**RAB2B Uncharacterized protein in Cavia porcellus**

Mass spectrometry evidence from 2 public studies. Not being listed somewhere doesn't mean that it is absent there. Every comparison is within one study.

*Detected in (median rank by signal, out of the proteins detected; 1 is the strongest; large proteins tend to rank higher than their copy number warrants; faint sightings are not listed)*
* sclera | no. 390 of 6100 (1 study)
* retina | no. 720 of 6600 (1 study)
* choroid | no. 860 of 6700 (1 study)
* cochlea | no. 610 of 1300 (1 study)